PC 12:0_20:4

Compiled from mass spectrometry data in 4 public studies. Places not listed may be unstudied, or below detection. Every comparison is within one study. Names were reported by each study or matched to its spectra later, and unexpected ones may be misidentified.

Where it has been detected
- MCF-7 cells (Homo sapiens)	1 study
- T-47D cells (Homo sapiens)	1 study
- A549 cells (Homo sapiens)	1 study
- spleen (Myotis lucifugus)	1 study
- spleen (Myotis lucifugus with Pseudogymnoascus destructans)	1 study
- white adipose tissue (Myotis lucifugus)	1 study

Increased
- giredestrant plus palbociclib (7 days) vs DMSO — human T-47D breast cancer cells — 1.8x (n=4)